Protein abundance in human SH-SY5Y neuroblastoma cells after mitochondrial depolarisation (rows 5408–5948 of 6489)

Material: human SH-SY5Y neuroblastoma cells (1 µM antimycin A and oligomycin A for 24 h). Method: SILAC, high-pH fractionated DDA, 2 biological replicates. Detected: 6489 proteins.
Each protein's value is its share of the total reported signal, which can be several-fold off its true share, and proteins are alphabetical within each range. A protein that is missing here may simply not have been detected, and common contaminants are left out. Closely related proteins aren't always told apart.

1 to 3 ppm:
- ABHD11 [Q8NFV4]
- ABHD17B [Q5VST6]
- ACAD10 [Q6JQN1]
- ACSF2 [Q96CM8]
- ACTR6 [Q9GZN1]
- ADAMTS4 [O75173]
- AFF4 [Q9UHB7]
- AGRN [O00468]
- AKR1C1/AKR1C2 [Q04828]
- AKTIP [Q9H8T0]
- ALAD [P13716]
- ALG6 [Q9Y672]
- AMFR [Q9UKV5]
- AMPD3 [Q01432]
- AMZ2 [Q86W34]
- ANAPC15 [P60006]
- ANKHD1 [Q8IWZ3]
- ANKRD40 [Q6AI12]
- ANO8 [Q9HCE9]
- AP1S2 [P56377]
- AP4B1 [Q9Y6B7]
- AP4E1 [Q9UPM8]
- ARL5B/ARL5A [Q96KC2]
- ARMCX1 [Q9P291]
- ASH1L [Q9NR48]
- ATF1 [P18846]
- ATXN3 [P54252]
- AURKB [Q96GD4]
- BAD [Q92934]
- BANP [Q8N9N5]
- BCL2L1 [Q07817]
- BLOC1S4 [Q9NUP1]
- BLTP3B [A0JNW5]
- BOLA3 [Q53S33]
- BRF1 [Q92994]
- BTN2A1 [Q7KYR7]
- C18orf32 [Q8TCD1]
- C1orf198 [Q9H425]
- C1orf21 [Q9H246]
- C3orf38 [Q5JPI3]
- CABIN1 [Q9Y6J0]
- CAMK1 [Q14012]
- CC2D1A [Q6P1N0]
- CCDC90B [Q9GZT6]
- CCNL2 [Q96S94]
- CDAN1 [Q8IWY9]
- CDC123 [O75794]
- CDK5RAP2 [Q96SN8]
- CDKAL1 [Q5VV42]
- CELSR2 [Q9HCU4]
- CENPN [Q96H22]
- CEP131 [Q9UPN4]
- CEP85 [Q6P2H3]
- CETN3 [O15182]
- CHCHD5 [Q9BSY4]
- CHEK2 [O96017]
- CHST12 [Q9NRB3]
- CHSY1 [Q86X52]
- CIBAR2 [Q6ZTR7]
- CLEC16A [Q2KHT3]
- CLTCL1 [P53675]
- CMC1 [Q7Z7K0]
- CMC2 [Q9NRP2]
- CMIP [Q8IY22]
- CNST [Q6PJW8]
- CNTNAP1 [P78357]
- COMMD10 [Q9Y6G5]
- COMMD6 [Q7Z4G1]
- COQ3 [Q9NZJ6]
- CPEB4/CPEB2/CPEB3 [Q17RY0]
- CRTC2 [Q53ET0]
- CTC1 [Q2NKJ3]
- CTDNEP1 [O95476]
- CUL9 [Q8IWT3]
- CUSTOS [Q96C57]
- CWF19L2 [Q2TBE0]
- CXXC5 [Q7LFL8]
- CYLD [Q9NQC7]
- DCHS1 [Q96JQ0]
- DGAT1 [O75907]
- DGCR8 [Q8WYQ5]
- DHRS1 [Q96LJ7]
- DKK3 [Q9UBP4]
- DMAC2L [Q99766]
- DNAJA4 [Q8WW22]
- DNAJB2 [P25686]
- DNAJB5 [O75953]
- DNAJC16 [Q9Y2G8]
- DNTTIP1 [Q9H147]
- DOCK9 [Q9BZ29]
- DPAGT1 [Q9H3H5]
- DPF1 [Q92782]
- DUS1L [Q6P1R4]
- EARS2 [Q5JPH6]
- EDEM3 [Q9BZQ6]
- EDRF1 [Q3B7T1]
- EEF1AKMT4-ECE2/EEF1AKMT4 [P0DPD8]
- EGFL7 [Q9UHF1]
- ELMO2 [Q96JJ3]
- ELN [E7ENM0]
- ELP4 [Q96EB1]
- EMC4 [Q5J8M3]
- EPDR1 [Q9UM22]
- ERCC5 [P28715]
- ERF [P50548]
- ETNK1 [Q9HBU6]
- FADS1 [O60427]
- FAM120B [Q96EK7]
- FAM171A2 [A8MVW0]
- FAM210B [Q96KR6]
- FARP2 [O94887]
- FBXO30 [Q8TB52]
- FBXO38 [Q6PIJ6]
- FBXO44 [Q9H4M3]
- FBXO45 [P0C2W1]
- FCHO2 [Q0JRZ9]
- FHOD3 [Q2V2M9]
- FIGNL1 [Q6PIW4]
- FMNL3 [Q8IVF7]
- FOXO3 [O43524]
- FPGT [O14772]
- FRMD5 [Q7Z6J6]
- FRMD8 [Q9BZ67]
- FSAF1 [Q8NDD1]
- FXYD6 [Q9H0Q3]
- GALK2 [Q01415]
- GAN [Q9H2C0]
- GCC2 [Q8IWJ2]
- GDE1 [Q9NZC3]
- GINS1 [Q14691]
- GINS2 [Q9Y248]
- GLTP [Q9NZD2]
- GMEB1 [Q9Y692]
- GNG3 [P63215]
- GNPDA2 [Q8TDQ7]
- GOLM2 [Q6P4E1]
- GPAM [Q9HCL2]
- GPN2 [Q9H9Y4]
- GPR107 [Q5VW38]
- GPX4 [K7EKX7]
- GTPBP10 [A4D1E9]
- GTPBP6 [O43824]
- HACD2 [Q6Y1H2]
- HACE1 [Q8IYU2]
- HEATR5A [Q86XA9]
- HEBP1 [Q9NRV9]
- HERC5 [Q9UII4]
- IBA57 [Q5T440]
- ICE2 [Q659A1]
- IFT46 [Q9NQC8]
- IFT56 [A0AVF1]
- ING2 [Q9H160]
- INPP1 [P49441]
- IRAK1 [P51617]
- ITCH [Q96J02]
- ITFG2 [Q969R8]
- ITGB1BP1 [O14713]
- ITGB5 [P18084]
- JUND [P17535]
- KANK2 [Q63ZY3]
- KAT2A [Q92830]
- KBTBD6/KBTBD7 [Q86V97]
- KHNYN [O15037]
- KLF12/KLF3 [Q9Y4X4]
- KLHL7 [Q8IXQ5]
- KMT5C [Q86Y97]
- KPNA5 [O15131]
- KPTN [Q9Y664]
- LACTB [P83111]
- LARP1B [Q659C4]
- LIMD1 [Q9UGP4]
- LIX1L [Q8IVB5]
- LNPEP [Q9UIQ6]
- MAIP1 [Q8WWC4]
- MALT1 [Q9UDY8]
- MAN1B1 [Q9UKM7]
- MAPK10 [P53779]
- MAPKAP1 [Q9BPZ7]
- MAPKAPK2/MAPKAPK3 [P49137]
- MBNL2 [Q5VZF2]
- MCAT [Q8IVS2]
- MCC [P23508]
- MED31 [Q9Y3C7]
- MED7 [O43513]
- METTL2A [Q96IZ6]
- METTL5 [Q9NRN9]
- MFAP4 [P55083]
- MIEF1 [L0R8F8]
- MIPEP [Q99797]
- MKRN1 [Q9UHC7]
- MLYCD [O95822]
- MOCS3 [O95396]
- MPLKIP [Q8TAP9]
- MPP3 [Q13368]
- MTARC2 [Q969Z3]
- MTCL2 [O94964]
- MTHFR [P42898]
- MTIF3 [Q9H2K0]
- N4BP1 [O75113]
- NAA30 [Q147X3]
- NAA38 [Q9BRA0]
- NAA40 [Q86UY6]
- NANP [Q8TBE9]
- NBEAL2 [Q6ZNJ1]
- NCOA1 [Q15788]
- NCOA6 [Q14686]
- NDE1 [Q9NXR1]
- NDOR1 [Q9UHB4]
- NDRG4 [Q9ULP0]
- NECTIN2 [Q92692]
- NEDD4L [Q96PU5]
- NEK3 [P51956]
- NF2 [P35240]
- NFRKB [Q6P4R8]
- NFU1 [Q9UMS0]
- NLRP13 [Q86W25]
- NLRX1 [Q86UT6]
- NOL4L [Q96MY1]
- NOP53 [Q9NZM5]
- NPTX2 [P47972]
- NQO2 [P16083]
- NRBF2 [Q96F24]
- NSRP1 [Q9H0G5]
- NSUN6 [Q8TEA1]
- NT5C3B [Q969T7]
- NTAN1 [Q96AB6]
- NUBPL [Q8TB37]
- NUF2 [Q9BZD4]
- OBSL1 [O75147]
- OCIAD2 [Q56VL3]
- OGDHL [Q9ULD0]
- OPA3 [Q9H6K4]
- OSTM1 [Q86WC4]
- PAK3 [O75914]
- PALS1 [Q8N3R9]
- PAN2 [Q504Q3]
- PARVB [Q9HBI1]
- PCGF3 [Q3KNV8]
- PCGF6 [Q9BYE7]
- PCTP [Q9UKL6]
- PDCD2 [Q16342]
- PDCD7 [Q8N8D1]
- PDE3A [Q14432]
- PDE4DIP [Q5VU43]
- PDK3 [Q15120]
- PECR [Q9BY49]
- PFKFB2 [O60825]
- PHF12 [Q96QT6]
- PIAS1 [O75925]
- PIAS4 [Q8N2W9]
- PIGH [Q14442]
- PIGQ [Q9BRB3]
- PIK3R1 [P27986]
- PIPSL [A2A3N6]
- PKP4 [Q99569]
- PLEKHO1 [Q53GL0]
- PLPP6 [Q8IY26]
- PLPPR4 [Q7Z2D5]
- PNPLA2 [Q96AD5]
- PODXL2 [Q9NZ53]
- POFUT2 [Q9Y2G5]
- POLE2 [P56282]
- POLR2M [P0CAP2]
- POLR3GL [Q9BT43]
- POLR3H [Q9Y535]
- POMK [Q9H5K3]
- PPP1R12C [Q9BZL4]
- PPP1R35 [Q8TAP8]
- PTEN [P60484]
- QPCTL [Q9NXS2]
- RAB27A [P51159]
- RAB3B [P20337]
- RAB3IL1 [Q8TBN0]
- RAD17 [O75943]
- RAD9A [Q99638]
- RAI14 [Q9P0K7]
- RALGPS2 [Q86X27]
- RANGRF [Q9HD47]
- RAP1GAP [P47736]
- RAP2B [P61225]
- RC3H2 [Q9HBD1]
- REL [Q04864]
- RFXANK [O14593]
- RIC8B [Q9NVN3]
- RIN1 [Q13671]
- RIOK2 [Q9BVS4]
- RNF13 [O43567]
- RNF14 [Q9UBS8]
- ROR2 [Q01974]
- RSBN1 [Q5VWQ0]
- RSRC1 [Q96IZ7]
- RTF2 [Q9BY42]
- RUNX1T1/CBFA2T3 [Q06455]
- SCAP [Q12770]
- SCARF2 [Q96GP6]
- SCD [O00767]
- SCGN [O76038]
- SENP1 [Q9P0U3]
- SEPSECS [Q9HD40]
- SETD2 [Q9BYW2]
- SGPP1 [Q9BX95]
- SH3D19 [Q5HYK7]
- SH3PXD2A [Q5TCZ1]
- SHARPIN [Q9H0F6]
- SIPA1 [Q96FS4]
- SKP2 [Q13309]
- SLC12A7 [Q9Y666]
- SLC25A17 [O43808]
- SLC25A19 [Q9HC21]
- SLC25A29 [Q8N8R3]
- SLC25A44 [Q96H78]
- SLC27A2 [O14975]
- SLC30A6 [Q6NXT4]
- SLC35A4 [L0R6Q1]
- SLC35E1 [Q96K37]
- SLC35F6 [Q8N357]
- SLC39A9 [Q9NUM3]
- SLC41A3 [Q96GZ6]
- SLC4A8 [Q2Y0W8]
- SLC6A2 [P23975]
- SMARCD3 [Q6STE5]
- SMG6 [Q86US8]
- SMUG1 [Q53HV7]
- SNUPN [O95149]
- SNX17 [Q15036]
- SNX24 [Q9Y343]
- SNX8 [Q9Y5X2]
- SPIRE1 [Q08AE8]
- SPTB [P11277]
- SRD5A3 [Q9H8P0]
- SSBP2 [P81877]
- SSBP4 [Q9BWG4]
- SSH3 [Q8TE77]
- STAT2 [P52630]
- SUPT3H [O75486]
- SVIL [O95425]
- SYNRG [Q9UMZ2]
- SZRD1 [Q7Z422]
- TAB2 [Q9NYJ8]
- TACC2 [O95359]
- TAF3 [Q5VWG9]
- TANK [Q92844]
- TAX1BP3 [O14907]
- TDG [Q13569]
- TDRD7 [Q8NHU6]
- TECPR1 [Q7Z6L1]
- TFPI2 [P48307]
- THTPA [Q9BU02]
- TIMM17B [O60830]
- TLCD3B [Q71RH2]
- TLK1 [Q9UKI8]
- TM7SF2 [O76062]
- TMEM120B [A0PK00]
- TMEM147 [Q9BVK8]
- TMEM181 [Q9P2C4]
- TMEM259 [Q4ZIN3]
- TMEM94 [Q12767]
- TNFRSF10B [O14763]
- TOP3A [Q13472]
- TOPBP1 [Q92547]
- TOR2A [Q5JU69]
- TP53I11 [E9PNB3]
- TPST1 [O60507]
- TRADD [Q15628]
- TRAPPC14 [Q8WVR3]
- TRIAP1 [O43715]
- TRIM65 [Q6PJ69]
- TRUB1 [Q8WWH5]
- TRUB2 [O95900]
- TSC22D2 [O75157]
- TSPAN18 [Q96SJ8]
- TTC8 [Q8TAM2]
- UBE2F [Q969M7]
- UBE3B [Q7Z3V4]
- UBL5 [Q9BZL1]
- UCKL1 [Q9NWZ5]
- UNC119 [Q13432]
- UNC5A [Q6ZN44]
- USP38 [Q8NB14]
- USP9Y [O00507]
- UXS1 [Q8NBZ7]
- VARS2 [Q5ST30]
- WDR45 [Q9Y484]
- WDTC1 [Q8N5D0]
- XIRP2 [A4UGR9]
- XPA [P23025]
- ZBED1 [O96006]
- ZBTB21 [Q9ULJ3]
- ZBTB34 [Q8NCN2]
- ZCCHC9 [Q8N567]
- ZDHHC4 [Q9NPG8]
- ZFC3H1 [O60293]
- ZFPM1 [Q8IX07]
- ZFYVE16 [Q7Z3T8]
- ZMYM3 [Q14202]
- ZNF212 [Q9UDV6]
- ZNF292 [O60281]
- ZNF428 [Q96B54]
- ZNF532 [Q9HCE3]
- ZNF574 [Q6ZN55]
- ZNF652 [Q9Y2D9]
- ZNF845 [Q96IR2]
- ZNRF2 [Q8NHG8]

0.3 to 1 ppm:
- ABHD5 [Q8WTS1]
- ACTR8 [Q9H981]
- ADAM15 [Q13444]
- ADAM17 [P78536]
- AGTPBP1 [Q9UPW5]
- AKR1B15 [C9JRZ8]
- ALG3 [Q92685]
- ANKRD11 [Q6UB99]
- ASIC1 [P78348]
- ATF7 [P17544]
- ATP13A3 [Q9H7F0]
- ATPAF1 [Q5TC12]
- BAG4 [O95429]
- BIN3 [Q9NQY0]
- BRPF1 [P55201]
- C16orf87 [Q6PH81]
- CBARP [Q8N350]
- CCDC134 [Q9H6E4]
- CCM2 [Q9BSQ5]
- CCNA2 [P20248]
- CDCA5 [Q96FF9]
- CDCA8 [Q53HL2]
- CENPU [Q71F23]
- CGNL1 [Q0VF96]
- CLU [P10909]
- CNNM2 [Q9H8M5]
- COL18A1 [P39060]
- CRISPLD1 [Q9H336]
- CTBS [Q01459]
- DCUN1D3 [Q8IWE4]
- DENND4A [Q7Z401]
- DENND4B [O75064]
- DOCK10 [Q96BY6]
- DPY19L4 [Q7Z388]
- DSCC1 [Q9BVC3]
- DTNBP1 [Q96EV8]
- DUS2 [Q9NX74]
- DZIP3 [Q86Y13]
- EBAG9 [O00559]
- EEF1AKMT1 [Q8WVE0]
- EFNA5 [P52803]
- EMSY [Q7Z589]
- ERCC1 [P07992]
- ESRRA [P11474]
- FAM241B [Q96D05]
- FBLIM1 [Q8WUP2]
- FMN2 [Q9NZ56]
- FRA10AC1 [Q70Z53]
- GATB [O75879]
- GATC [O43716]
- GNPTG [Q9UJJ9]
- GPT2 [Q8TD30]
- HPS6 [Q86YV9]
- IFRD1 [O00458]
- IFT22 [Q9H7X7]
- ITM2C [Q9NQX7]
- JMJD1C [Q15652]
- KEAP1 [Q14145]
- KIAA0930 [Q6ICG6]
- KIF14 [Q15058]
- KSR1 [Q8IVT5]
- LIN37 [Q96GY3]
- LIN9 [Q5TKA1]
- LZTS2 [Q9BRK4]
- MAF1 [Q9H063]
- MALSU1 [Q96EH3]
- MARK1 [Q9P0L2]
- MCF2L [O15068]
- MED10 [Q9BTT4]
- MED13 [Q9UHV7]
- MGST1 [P10620]
- MIB1 [Q86YT6]
- MMP15 [P51511]
- MMS22L [Q6ZRQ5]
- MORF4L2 [Q15014]
- MPPED2 [Q15777]
- MROH8 [H0Y7Y5]
- MTF2 [Q9Y483]
- MTIF2 [P46199]
- NCKIPSD [Q9NZQ3]
- NCOA2 [Q15596]
- NQO1 [P15559]
- OSBPL6 [Q9BZF3]
- PAFAH2 [Q99487]
- PANK2/PANK1 [Q9BZ23]
- PIGL [Q9Y2B2]
- PIK3C2B [O00750]
- PIK3CG [P48736]
- PINX1 [Q96BK5]
- POMGNT1 [Q8WZA1]
- PPP2R5A [Q15172]
- PRR14L [Q5THK1]
- PTGES [O14684]
- PTPMT1 [Q8WUK0]
- PXK [Q7Z7A4]
- PYROXD1 [Q8WU10]
- RAB11FIP5 [Q9BXF6]
- RAB31 [Q13636]
- RARA [P10276]
- RBCK1 [Q9BYM8]
- RCCD1 [A6NED2]
- RFXAP [O00287]
- RGS12 [O14924]
- RLIG1 [Q8N999]
- RNF150 [Q9ULK6]
- RNF5 [Q99942]
- ROR1 [Q01973]
- SCAPER [Q9BY12]
- SCG5 [P05408]
- SELENOH [Q8IZQ5]
- SETX [Q7Z333]
- SINHCAF [Q9NP50]
- SIPA1L3 [O60292]
- SLC27A1 [Q6PCB7]
- SLC36A4 [Q6YBV0]
- SLC7A14 [Q8TBB6]
- SMPD1 [P17405]
- SNAP47 [Q5SQN1]
- SNX15 [Q9NRS6]
- SORBS2 [O94875]
- TAPBP [O15533]
- TCEAL4/TCEAL2 [Q96EI5]
- TEFM [Q96QE5]
- TIPIN [Q9BVW5]
- TSPAN14 [Q8NG11]
- TYW3 [Q6IPR3]
- UBN2 [Q6ZU65]
- USP46/USP12 [P62068]
- VPS37A [Q8NEZ2]
- WDR17 [Q8IZU2]
- YIPF6 [Q96EC8]
- ZBTB14 [O43829]
- ZCCHC17 [Q9NP64]
- ZHX1 [Q9UKY1]
- ZKSCAN3/ZKSCAN4 [Q9BRR0]
- ZNF358 [Q9NW07]
- ZNF414 [Q96IQ9]
- ZNF66 [Q6ZN08]